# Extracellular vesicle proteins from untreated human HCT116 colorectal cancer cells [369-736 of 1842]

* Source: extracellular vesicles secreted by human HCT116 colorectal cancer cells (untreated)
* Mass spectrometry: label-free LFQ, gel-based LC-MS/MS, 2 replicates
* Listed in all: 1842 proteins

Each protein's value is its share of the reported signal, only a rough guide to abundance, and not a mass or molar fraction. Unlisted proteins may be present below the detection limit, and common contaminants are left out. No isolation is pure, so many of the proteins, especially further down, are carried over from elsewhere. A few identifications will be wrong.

* RDX – Radixin — 0.043%
* MCM2 – DNA replication licensing factor MCM2 — 0.043%
* CLSTN1 – Calsyntenin-1 — 0.043%
* NONO – Non-POU domain-containing octamer-binding protein — 0.043%
* TALDO1 – Transaldolase — 0.043%
* MIF – Macrophage migration inhibitory factor — 0.042%
* COPB2 – Coatomer subunit beta' — 0.042%
* RPL27 – Large ribosomal subunit protein eL27 — 0.042%
* YES1/FGR – Tyrosine-protein kinase Yes — 0.042%
* PLAUR – Urokinase plasminogen activator surface receptor — 0.042%
* HS3ST1 – Heparan sulfate glucosamine 3-O-sulfotransferase 1 — 0.042%
* RPL13 – Large ribosomal subunit protein eL13 — 0.042%
* VTA1 – Vacuolar protein sorting-associated protein VTA1 homolog — 0.042%
* XPO1 – Exportin-1 — 0.041%
* MCM3 – DNA replication licensing factor MCM3 — 0.041%
* SORD – Sorbitol dehydrogenase — 0.04%
* NHERF1 – Na(+)/H(+) exchange regulatory cofactor NHE-RF1 — 0.04%
* PTK7 – Inactive tyrosine-protein kinase 7 — 0.039%
* DAG1 – Dystroglycan 1 — 0.039%
* SERPINH1 – Serpin H1 — 0.039%
* HGS – Hepatocyte growth factor-regulated tyrosine kinase substrate — 0.039%
* NT5E – 5'-nucleotidase — 0.039%
* HSPA4 – Heat shock 70 kDa protein 4 — 0.039%
* ACOT7 – Cytosolic acyl coenzyme A thioester hydrolase — 0.039%
* ARHGDIA – Rho GDP-dissociation inhibitor 1 — 0.039%
* PSME2 – Proteasome activator complex subunit 2 — 0.039%
* CD63 – CD63 antigen — 0.039%
* SQSTM1 – Sequestosome-1 — 0.039%
* VPS4A – Vacuolar protein sorting-associated protein 4A — 0.038%
* PCBP2/PCBP3 – Poly(rC)-binding protein 2 — 0.038%
* NAA15/NAA16 – N-alpha-acetyltransferase 15, NatA auxiliary subunit — 0.038%
* GLIPR2 – Golgi-associated plant pathogenesis-related protein 1 — 0.038%
* COPB1 – Coatomer subunit beta — 0.038%
* SYNCRIP – Heterogeneous nuclear ribonucleoprotein Q — 0.038%
* PSMC1 – 26S proteasome regulatory subunit 4 — 0.037%
* RPL24 – Large ribosomal subunit protein eL24 — 0.037%
* VAT1 – Synaptic vesicle membrane protein VAT-1 homolog — 0.037%
* PSMD3 – 26S proteasome non-ATPase regulatory subunit 3 — 0.037%
* RPL6 – Large ribosomal subunit protein eL6 — 0.036%
* RPS26/RPS26P11 – Small ribosomal subunit protein eS26 — 0.036%, detected in 1 of 2
* SNRPD2 – Small nuclear ribonucleoprotein Sm D2 — 0.036%
* PSME1 – Proteasome activator complex subunit 1 — 0.036%
* FLOT1 – Flotillin-1 — 0.036%
* PSMC6 – 26S proteasome regulatory subunit 10B — 0.036%
* HMGA1 – High mobility group protein HMG-I/HMG-Y — 0.036%
* GOT1 – Aspartate aminotransferase, cytoplasmic — 0.036%
* FDPS – Farnesyl pyrophosphate synthase — 0.035%
* STOM – Stomatin — 0.035%
* CD55 – Complement decay-accelerating factor — 0.035%
* RPS19 – Small ribosomal subunit protein eS19 — 0.035%
* PSMA4 – Proteasome subunit alpha type-4 — 0.035%
* PTPRF – Receptor-type tyrosine-protein phosphatase F — 0.035%
* UBE2V1 – Ubiquitin-conjugating enzyme E2 variant 1 — 0.035%
* COL6A1 – Collagen alpha-1(VI) chain — 0.035%
* SPTAN1 – Spectrin alpha chain, non-erythrocytic 1 — 0.034%
* QARS1 – Glutamine--tRNA ligase — 0.034%
* GNA11 – Guanine nucleotide-binding protein subunit alpha-11 — 0.034%
* GART – Trifunctional purine biosynthetic protein adenosine-3 — 0.034%
* ESD – S-formylglutathione hydrolase — 0.034%
* CHMP1A – Charged multivesicular body protein 1a — 0.034%
* MET – Hepatocyte growth factor receptor — 0.034%
* RPS7 – Small ribosomal subunit protein eS7 — 0.033%
* RAB10/RAB15 – Ras-related protein Rab-10 — 0.033%
* NDRG1 – Protein NDRG1 — 0.033%
* ALDOC – Fructose-bisphosphate aldolase C — 0.033%
* EIF3E – Eukaryotic translation initiation factor 3 subunit E — 0.033%
* CLIC4/CLIC2 – Chloride intracellular channel protein 4 — 0.033%
* OLA1 – Obg-like ATPase 1 — 0.033%
* RALB – Ras-related protein Ral-B — 0.033%
* ARHGAP18 – Rho GTPase-activating protein 18 — 0.033%
* CYRIB/CYRIA – CYFIP-related Rac1 interactor B — 0.032%
* MCM4 – DNA replication licensing factor MCM4 — 0.032%
* HSP90AB2P – Putative heat shock protein HSP 90-beta 2 — 0.032%
* MCM7 – DNA replication licensing factor MCM7 — 0.032%
* RPL30 – Large ribosomal subunit protein eL30 — 0.032%
* STRAP – Serine-threonine kinase receptor-associated protein — 0.032%
* KARS1 – Lysine--tRNA ligase — 0.032%
* VPS4B – Vacuolar protein sorting-associated protein 4B — 0.032%
* SRI – Sorcin — 0.031%
* SUSD2 – Sushi domain-containing protein 2 — 0.031%
* DDX5 – Probable ATP-dependent RNA helicase DDX5 — 0.031%
* MYO1D/MYO1G – Unconventional myosin-Id — 0.031%
* DSG2 – Desmoglein-2 — 0.031%
* PSAT1 – Phosphoserine aminotransferase — 0.031%
* SLC2A1 – Solute carrier family 2, facilitated glucose transporter member 1 — 0.031%
* ADH5 – Alcohol dehydrogenase class-3 — 0.031%
* VGF – Neurosecretory protein VGF — 0.031%
* PVR – Poliovirus receptor — 0.03%
* GMPS – GMP synthase [glutamine-hydrolyzing] — 0.03%
* TSPAN6 – Tetraspanin-6 — 0.03%
* LTA4H – Leukotriene A-4 hydrolase — 0.03%
* PTBP1 – Polypyrimidine tract-binding protein 1 — 0.03%
* PRDX4 – Peroxiredoxin-4 — 0.03%
* DDX3X/DDX3Y/DDX4 – ATP-dependent RNA helicase DDX3X — 0.03%
* ACTR3 – Actin-related protein 3 — 0.03%
* NOP56 – Nucleolar protein 56 — 0.03%
* MINK1 – Misshapen-like kinase 1 — 0.03%
* ST13/ST13P5/ST13P4 – Hsc70-interacting protein — 0.029%
* RPL27A – Large ribosomal subunit protein uL15 — 0.029%, detected in 1 of 2
* PLCB3 – 1-phosphatidylinositol 4,5-bisphosphate phosphodiesterase beta-3 — 0.029%
* RAB35/RAB30/RAB37 – Ras-related protein Rab-35 — 0.029%
* TXNL1 – Thioredoxin-like protein 1 — 0.029%
* GSTO1 – Glutathione S-transferase omega-1 — 0.029%
* PSMD13 – 26S proteasome non-ATPase regulatory subunit 13 — 0.028%
* BUB3 – Mitotic checkpoint protein BUB3 — 0.028%
* AP2M1 – AP-2 complex subunit mu — 0.028%
* SNX6 – Sorting nexin-6 — 0.028%
* PDCD6 – Programmed cell death protein 6 — 0.028%, detected in 1 of 2
* RPL15 – Large ribosomal subunit protein eL15 — 0.028%, detected in 1 of 2
* RPL28 – Large ribosomal subunit protein eL28 — 0.028%, detected in 1 of 2
* COPG1 – Coatomer subunit gamma-1 — 0.028%
* HNRNPM – Heterogeneous nuclear ribonucleoprotein M — 0.028%
* RPL22 – Large ribosomal subunit protein eL22 — 0.028%
* NAMPT – Nicotinamide phosphoribosyltransferase — 0.028%
* KHSRP – Far upstream element-binding protein 2 — 0.028%
* EPB41L2 – Band 4.1-like protein 2 — 0.028%
* FTH1 – Ferritin heavy chain — 0.028%
* RNH1 – Ribonuclease inhibitor — 0.028%
* M6PR – Cation-dependent mannose-6-phosphate receptor — 0.028%
* AHNAK – Neuroblast differentiation-associated protein AHNAK — 0.028%
* SRSF3 – Serine/arginine-rich splicing factor 3 — 0.028%
* PSMD12 – 26S proteasome non-ATPase regulatory subunit 12 — 0.028%
* PSME3 – Proteasome activator complex subunit 3 — 0.028%
* PLSCR3 – Phospholipid scramblase 3 — 0.027%
* UGDH – UDP-glucose 6-dehydrogenase — 0.027%
* RALA – Ras-related protein Ral-A — 0.027%
* TIMP2 – Metalloproteinase inhibitor 2 — 0.027%, detected in 1 of 2
* PYGB – Glycogen phosphorylase, brain form — 0.027%
* H2AZ2/H2AZ1 – Histone H2A.V — 0.027%, detected in 1 of 2
* RPS23 – Small ribosomal subunit protein uS12 — 0.027%, detected in 1 of 2
* PRPF19 – Pre-mRNA-processing factor 19 — 0.027%
* CACYBP – Calcyclin-binding protein — 0.027%
* LAMC2 – Laminin subunit gamma-2 — 0.027%
* PSMD6 – 26S proteasome non-ATPase regulatory subunit 6 — 0.027%
* PCMT1 – Protein-L-isoaspartate(D-aspartate) O-methyltransferase — 0.027%
* PSMA3 – Proteasome subunit alpha type-3 — 0.026%
* TNPO1 – Transportin-1 — 0.026%
* RPS5 – Small ribosomal subunit protein uS7 — 0.026%
* BMP1/TLL2/TLL1 – Bone morphogenetic protein 1 — 0.026%
* PLSCR1 – Phospholipid scramblase 1 — 0.026%
* CPE – Carboxypeptidase E — 0.026%
* MDH2 – Malate dehydrogenase, mitochondrial — 0.026%
* TAGLN2/TAGLN3 – Transgelin-2 — 0.026%
* U2AF1/U2AF1L4 – Splicing factor U2AF 35 kDa subunit — 0.026%
* PSMA5 – Proteasome subunit alpha type-5 — 0.026%
* PRPS1 – Ribose-phosphate pyrophosphokinase 1 — 0.026%
* ARPC2 – Actin-related protein 2/3 complex subunit 2 — 0.025%
* RAB1B/RAB1C – Ras-related protein Rab-1B — 0.025%
* PRMT5 – Protein arginine N-methyltransferase 5 — 0.025%
* EIF4G1 – Eukaryotic translation initiation factor 4 gamma 1 — 0.025%
* SARS1 – Serine--tRNA ligase, cytoplasmic — 0.025%
* DDX21/DDX50 – Nucleolar RNA helicase 2 — 0.025%
* MCM5 – DNA replication licensing factor MCM5 — 0.025%
* CD109 – CD109 antigen — 0.025%
* RPL35A – Large ribosomal subunit protein eL33 — 0.025%
* EFTUD2 – 116 kDa U5 small nuclear ribonucleoprotein component — 0.024%
* MFAP2 – Microfibrillar-associated protein 2 — 0.024%
* CHMP4B – Charged multivesicular body protein 4b — 0.024%
* PHGDH – D-3-phosphoglycerate dehydrogenase — 0.024%
* RPL17 – Large ribosomal subunit protein uL22 — 0.024%, detected in 1 of 2
* HP1BP3 – Heterochromatin protein 1-binding protein 3 — 0.024%
* TINAGL1 – Tubulointerstitial nephritis antigen-like — 0.024%
* TTLL12 – Tubulin--tyrosine ligase-like protein 12 — 0.024%
* LMAN2 – Vesicular integral-membrane protein VIP36 — 0.024%
* CHORDC1 – Cysteine and histidine-rich domain-containing protein 1 — 0.023%
* ITGB5 – Integrin beta-5 — 0.023%
* STAM – Signal transducing adapter molecule 1 — 0.023%
* MPZL1 – Myelin protein zero-like protein 1 — 0.023%
* PAFAH1B3 – Platelet-activating factor acetylhydrolase IB subunit alpha1 — 0.023%
* FLOT2 – Flotillin-2 — 0.023%
* CDH3 – Cadherin-3 — 0.023%
* ACTR2 – Actin-related protein 2 — 0.023%
* KPNA2 – Importin subunit alpha-1 — 0.023%
* PNP – Purine nucleoside phosphorylase — 0.023%
* SET – Protein SET — 0.023%
* PLIN3 – Perilipin-3 — 0.023%
* SOD1 – Superoxide dismutase [Cu-Zn] — 0.023%, detected in 1 of 2
* RAB8A – Ras-related protein Rab-8A — 0.023%
* RPL35 – Large ribosomal subunit protein uL29 — 0.023%, detected in 1 of 2
* PSMA7/PSMA8 – Proteasome subunit alpha type-7 — 0.023%
* EEF1A2 – Elongation factor 1-alpha 2 — 0.022%
* ATP1A3 – Sodium/potassium-transporting ATPase subunit alpha-3 — 0.022%
* SLC39A14 – Metal cation symporter ZIP14 — 0.022%
* SCARB1 – Scavenger receptor class B member 1 — 0.022%
* PPP1CB – Serine/threonine-protein phosphatase PP1-beta catalytic subunit — 0.022%
* TES – Testin — 0.022%
* IDH1 – Isocitrate dehydrogenase [NADP] cytoplasmic — 0.022%
* GPRC5A – Retinoic acid-induced protein 3 — 0.022%
* KHDRBS1/KHDRBS2 – KH domain-containing, RNA-binding, signal transduction-associated protein 1 — 0.022%
* TSPAN14 – Tetraspanin-14 — 0.022%
* ARCN1 – Coatomer subunit delta — 0.022%
* CD47 – Leukocyte surface antigen CD47 — 0.022%
* KIF23 – Kinesin-like protein KIF23 — 0.022%
* WDR33 – pre-mRNA 3' end processing protein WDR33 — 0.022%
* FARSB – Phenylalanine--tRNA ligase beta subunit — 0.022%
* GNAS – Guanine nucleotide-binding protein G(s) subunit alpha isoforms short — 0.022%
* ZC3HAV1/PARP12 – Zinc finger CCCH-type antiviral protein 1 — 0.022%
* DDX1 – ATP-dependent RNA helicase DDX1 — 0.022%
* NSF – Vesicle-fusing ATPase — 0.022%
* ITGA5 – Integrin alpha-5 — 0.022%
* RPS15A – Small ribosomal subunit protein uS8 — 0.022%, detected in 1 of 2
* PSMD7 – 26S proteasome non-ATPase regulatory subunit 7 — 0.021%
* DPYSL2 – Dihydropyrimidinase-related protein 2 — 0.021%
* RPL34 – Large ribosomal subunit protein eL34 — 0.021%, detected in 1 of 2
* UNC45A – Protein unc-45 homolog A — 0.021%
* PRPF8 – Pre-mRNA-processing-splicing factor 8 — 0.021%
* USP5 – Ubiquitin carboxyl-terminal hydrolase 5 — 0.021%
* ARPC4 – Actin-related protein 2/3 complex subunit 4 — 0.021%
* SCYL1 – N-terminal kinase-like protein — 0.021%
* ARPC1B – Actin-related protein 2/3 complex subunit 1B — 0.021%
* MARS1 – Methionine--tRNA ligase, cytoplasmic — 0.021%
* PSMD14 – 26S proteasome non-ATPase regulatory subunit 14 — 0.021%
* ADGRE5 – Adhesion G protein-coupled receptor E5 — 0.021%
* SDF4 – 45 kDa calcium-binding protein — 0.021%
* MCM6 – DNA replication licensing factor MCM6 — 0.021%
* TNFRSF18 – Tumor necrosis factor receptor superfamily member 18 — 0.021%
* ILF2 – Interleukin enhancer-binding factor 2 — 0.02%
* ADAM9 – Disintegrin and metalloproteinase domain-containing protein 9 — 0.02%
* MAT2A – S-adenosylmethionine synthase isoform type-2 — 0.02%
* ACTR1A – Alpha-centractin — 0.02%
* RRAS2 – Ras-related protein R-Ras2 — 0.02%
* RACGAP1 – Rac GTPase-activating protein 1 — 0.02%
* MELTF – Melanotransferrin — 0.02%
* MOV10 – Helicase MOV-10 — 0.02%
* PSAP – Prosaposin — 0.02%
* GSN/DNAI7 – Gelsolin — 0.02%
* PODXL – Podocalyxin — 0.02%
* IPO7 – Importin-7 — 0.019%
* SRSF1 – Serine/arginine-rich splicing factor 1 — 0.019%
* ARRDC1 – Arrestin domain-containing protein 1 — 0.019%
* RCC1 – Regulator of chromosome condensation — 0.019%
* CAB39 – Calcium-binding protein 39 — 0.019%
* BLVRB – Flavin reductase (NADPH) — 0.019%
* NARS1 – Asparagine--tRNA ligase, cytoplasmic — 0.019%
* CSNK1A1/CSNK1A1L – Casein kinase I isoform alpha — 0.019%
* SEC23A – Protein transport protein Sec23A — 0.019%
* RPL26 – Large ribosomal subunit protein uL24 — 0.019%
* NCKAP1/NCKAP1L – Nck-associated protein 1 — 0.019%
* SLC44A1 – Choline transporter-like protein 1 — 0.019%
* SSRP1 – FACT complex subunit SSRP1 — 0.018%
* RPL13A/RPL13AP3 – Large ribosomal subunit protein uL13 — 0.018%, detected in 1 of 2
* SRP72 – Signal recognition particle subunit SRP72 — 0.018%
* TRIM47 – E3 ubiquitin-protein ligase TRIM47 — 0.018%
* GLOD4 – Glyoxalase domain-containing protein 4 — 0.018%
* CCN2 – CCN family member 2 — 0.018%
* IGF2R – Cation-independent mannose-6-phosphate receptor — 0.018%
* UBR4 – E3 ubiquitin-protein ligase UBR4 — 0.018%
* CTPS1 – CTP synthase 1 — 0.018%
* S100A10 – Protein S100-A10 — 0.018%, detected in 1 of 2
* SNRPB/SNRPN – Small nuclear ribonucleoprotein-associated proteins B and B' — 0.018%
* SSBP1 – Single-stranded DNA-binding protein, mitochondrial — 0.018%
* HINT1 – Adenosine 5'-monophosphoramidase HINT1 — 0.018%, detected in 1 of 2
* IGFBP6 – Insulin-like growth factor-binding protein 6 — 0.018%
* ATP6V1A – V-type proton ATPase catalytic subunit A — 0.018%
* PGM1 – Phosphoglucomutase-1 — 0.018%
* PLS3 – Plastin-3 — 0.018%
* MYL12A/MYL12B/MYL9 – Myosin regulatory light chain 12A — 0.018%
* DNM2 – Dynamin-2 — 0.018%
* GPC4/GPC6 – Glypican-4 — 0.018%
* DIS3 – Exosome complex exonuclease RRP44 — 0.018%
* ADSL – Adenylosuccinate lyase — 0.018%
* NQO1 – NAD(P)H dehydrogenase [quinone] 1 — 0.018%, detected in 1 of 2
* NAP1L4 – Nucleosome assembly protein 1-like 4 — 0.018%
* MOB1A – MOB kinase activator 1A — 0.018%
* DNAJA2 – DnaJ homolog subfamily A member 2 — 0.018%
* NTSR1 – Neurotensin receptor type 1 — 0.017%
* MYO6 – Unconventional myosin-VI — 0.017%
* APP – Amyloid-beta precursor protein — 0.017%
* YBX1 – Y-box-binding protein 1 — 0.017%
* LDLR – Low-density lipoprotein receptor — 0.017%
* PDIA6 – Protein disulfide-isomerase A6 — 0.017%
* PPAT – Amidophosphoribosyltransferase — 0.017%
* RPS17 – Small ribosomal subunit protein eS17 — 0.017%, detected in 1 of 2
* STXBP2 – Syntaxin-binding protein 2 — 0.017%
* CORO1B – Coronin-1B — 0.017%
* OTUB1 – Ubiquitin thioesterase OTUB1 — 0.017%
* PDXK – Pyridoxal kinase — 0.017%
* PARP4 – Protein mono-ADP-ribosyltransferase PARP4 — 0.017%
* USP7 – Ubiquitin carboxyl-terminal hydrolase 7 — 0.017%
* TWF1 – Twinfilin-1 — 0.017%
* CHID1 – Chitinase domain-containing protein 1 — 0.017%
* UPF1 – Regulator of nonsense transcripts 1 — 0.016%
* RPL19 – Large ribosomal subunit protein eL19 — 0.016%
* LYN – Tyrosine-protein kinase Lyn — 0.016%
* IMPA1 – Inositol monophosphatase 1 — 0.016%
* CST6 – Cystatin-M — 0.016%
* ENO2 – Gamma-enolase — 0.016%
* ISYNA1 – Inositol-3-phosphate synthase 1 — 0.016%
* SNTB2 – Beta-2-syntrophin — 0.016%
* RRAS – Ras-related protein R-Ras — 0.016%
* FTL – Ferritin light chain — 0.016%
* RPL23 – Large ribosomal subunit protein uL14 — 0.016%, detected in 1 of 2
* VPS29 – Vacuolar protein sorting-associated protein 29 — 0.016%, detected in 1 of 2
* HNRNPDL – Heterogeneous nuclear ribonucleoprotein D-like — 0.016%
* DNAJB11 – DnaJ homolog subfamily B member 11 — 0.016%
* HSPA9 – Stress-70 protein, mitochondrial — 0.016%
* EIF3F – Eukaryotic translation initiation factor 3 subunit F — 0.016%
* GSPT1/GSPT2 – Eukaryotic peptide chain release factor GTP-binding subunit ERF3A — 0.016%
* SERINC5 – Serine incorporator 5 — 0.016%
* USP9X – Ubiquitin carboxyl-terminal hydrolase 9X — 0.016%
* PYGL – Glycogen phosphorylase, liver form — 0.016%
* EIF3D – Eukaryotic translation initiation factor 3 subunit D — 0.016%
* PITPNB – Phosphatidylinositol transfer protein beta isoform — 0.016%
* NUMA1 – Nuclear mitotic apparatus protein 1 — 0.016%
* IDE – Insulin-degrading enzyme — 0.016%
* BLVRA – Biliverdin reductase A — 0.016%
* DDX6 – Probable ATP-dependent RNA helicase DDX6 — 0.016%
* ABCE1 – ATP-binding cassette sub-family E member 1 — 0.016%
* DCTN1 – Dynactin subunit 1 — 0.015%
* SH3GL1/SH3GL2 – Endophilin-A2 — 0.015%
* STC2 – Stanniocalcin-2 — 0.015%
* PSMD8 – 26S proteasome non-ATPase regulatory subunit 8 — 0.015%
* LTBP3 – Latent-transforming growth factor beta-binding protein 3 — 0.015%
* BAG2 – BAG family molecular chaperone regulator 2 — 0.015%, detected in 1 of 2
* POP1 – Ribonucleases P/MRP protein subunit POP1 — 0.015%
* RPL32 – Large ribosomal subunit protein eL32 — 0.015%, detected in 1 of 2
* RPL36AL/RPL36A – Ribosomal protein eL42-like — 0.015%, detected in 1 of 2
* NAP1L1 – Nucleosome assembly protein 1-like 1 — 0.015%
* CXADR – Coxsackievirus and adenovirus receptor — 0.015%
* L1CAM – Neural cell adhesion molecule L1 — 0.015%
* CTBP1 – C-terminal-binding protein 1 — 0.015%
* SERPINB5 – Serpin B5 — 0.015%
* ELAVL1/ELAVL2/ELAVL4 – ELAV-like protein 1 — 0.015%
* CHMP2B – Charged multivesicular body protein 2b — 0.015%
* AP1B1 – AP-1 complex subunit beta-1 — 0.015%
* RRM1 – Ribonucleoside-diphosphate reductase large subunit — 0.015%
* RRBP1 – Ribosome-binding protein 1 — 0.015%
* RPL18A – Large ribosomal subunit protein eL20 — 0.015%
* EIF2S2 – Eukaryotic translation initiation factor 2 subunit 2 — 0.015%
* HMGB2 – High mobility group protein B2 — 0.014%
* YARS1 – Tyrosine--tRNA ligase, cytoplasmic — 0.014%
* CMBL – Carboxymethylenebutenolidase homolog — 0.014%
* PSMD5 – 26S proteasome non-ATPase regulatory subunit 5 — 0.014%
* TRIM25 – E3 ubiquitin/ISG15 ligase TRIM25 — 0.014%
* GLO1 – Lactoylglutathione lyase — 0.014%
* SUGT1 – Protein SGT1 homolog — 0.014%
* MTREX – Exosome RNA helicase MTR4 — 0.014%
* PEX5 – Peroxisomal targeting signal 1 receptor — 0.014%
* STX4 – Syntaxin-4 — 0.014%
* RPL23A – Large ribosomal subunit protein uL23 — 0.014%
* PTPN23 – Tyrosine-protein phosphatase non-receptor type 23 — 0.014%
* CSNK2A1/CSNK2A3 – Casein kinase II subunit alpha — 0.014%
* RCC2 – Protein RCC2 — 0.014%
* CHMP5 – Charged multivesicular body protein 5 — 0.014%
* GRB2 – Growth factor receptor-bound protein 2 — 0.014%
* CARS1 – Cysteine--tRNA ligase, cytoplasmic — 0.014%
* MAP4 – Microtubule-associated protein 4 — 0.014%
* LRRC47 – Leucine-rich repeat-containing protein 47 — 0.014%
* RAB6A – Ras-related protein Rab-6A — 0.014%, detected in 1 of 2
* NPTN – Neuroplastin — 0.014%
* DDR1/DDR2 – Epithelial discoidin domain-containing receptor 1 — 0.014%
* SNRPD3 – Small nuclear ribonucleoprotein Sm D3 — 0.014%, detected in 1 of 2
* MICA – MHC class I polypeptide-related sequence A — 0.014%
* TXNDC5 – Thioredoxin domain-containing protein 5 — 0.014%
* CD2AP – CD2-associated protein — 0.014%
* ATP2B4 – Plasma membrane calcium-transporting ATPase 4 — 0.014%
* PPFIBP1 – Liprin-beta-1 — 0.014%
* CAPN2 – Calpain-2 catalytic subunit — 0.013%
* LRBA – Lipopolysaccharide-responsive and beige-like anchor protein — 0.013%
* RP2 – Protein XRP2 — 0.013%
* BMP4 – Bone morphogenetic protein 4 — 0.013%
* POLR2B – DNA-directed RNA polymerase II subunit RPB2 — 0.013%
* NAA10/NAA11 – N-alpha-acetyltransferase 10 — 0.013%
* PPP3CA – Protein phosphatase 3 catalytic subunit alpha — 0.013%
* THOP1 – Thimet oligopeptidase — 0.013%
* ACO1 – Cytoplasmic aconitate hydratase — 0.013%
* RPA1 – Replication protein A 70 kDa DNA-binding subunit — 0.013%
* AKR1A1 – Aldo-keto reductase family 1 member A1 — 0.013%